POSTN – Periostin in Sus scrofa

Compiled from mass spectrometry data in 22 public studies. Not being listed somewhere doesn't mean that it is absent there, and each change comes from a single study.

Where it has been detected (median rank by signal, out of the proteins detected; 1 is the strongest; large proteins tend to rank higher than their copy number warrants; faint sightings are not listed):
- lung lower lobe | rank 180 of 3200 (1 study)
- longissimus dorsi muscle | rank 320 of 5100 (1 study)
- lung upper lobe | rank 260 of 2900 (1 study)
- lung | rank 380 of 4600 (1 study)
- breast | rank 330 of 2200 (1 study)
- blood plasma | rank 280 of 1000 (1 study)
- cerebrospinal fluid | rank 320 of 740 (1 study)
- ileum | rank 830 of 3300 (1 study)
- artery | rank 690 of 2100 (1 study)
- skeletal muscle | rank 650 of 1900 (2 studies, 450 to 860)
- lung | rank 1000 of 4200 (2 studies, 910 to 1100)
- liver | rank 1000 of 3700 (2 studies)
- fermented sausage (Sus scrofa with Lactococcus lactis) | rank 910 of 1900 (1 study)
- pancreas | rank 2400 of 6000 (1 study)
- stomach fundus | rank 1600 of 2400 (1 study)
- granulosa cells | rank 1900 of 3100 (1 study)
- endometrium | rank 2500 of 5100 (1 study)
- proximal colon | rank 2300 of 3500 (1 study)
- pituitary gland | rank 3400 of 6400 (1 study)
- anterior pituitary cells | rank 4300 of 6400 (1 study)

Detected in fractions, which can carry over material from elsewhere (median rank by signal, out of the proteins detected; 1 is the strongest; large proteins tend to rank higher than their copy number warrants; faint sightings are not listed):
- small intestine, extracellular matrix | rank 31 of 700 (1 study)
- small intestine, decellularized extracellular matrix | rank 21 of 320 (1 study)
- heart, extracellular matrix | rank 31 of 530 (1 study)
- breast, decellularized extracellular matrix | rank 54 of 1300 (1 study)
- esophagus, decellularized extracellular matrix | rank 24 of 93 (1 study)
- stomach, decellularized extracellular matrix | rank 60 of 310 (1 study)
- stomach, extracellular matrix | rank 140 of 560 (1 study)
- artery, decellularized extracellular matrix | rank 420 of 2400 (1 study)
- blood plasma, depleted of abundant proteins | rank 320 of 1100 (1 study)

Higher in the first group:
- blood plasma of female Yorkshire pigs depleted of abundant proteins, 36 h into the experiment; abdominal sepsis with early APRV vs sham laparotomy: 2.6-fold (n=4)

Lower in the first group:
- longissimus dorsi muscle of large-body Lijiang pigs; 6 months vs 0 months old, large-body Lijiang pigs: 4.5-fold (n=3)
- longissimus dorsi muscle of small-body Lijiang pigs; 6 months vs 0 months old, small-body Lijiang pigs: 5.7-fold (n=3)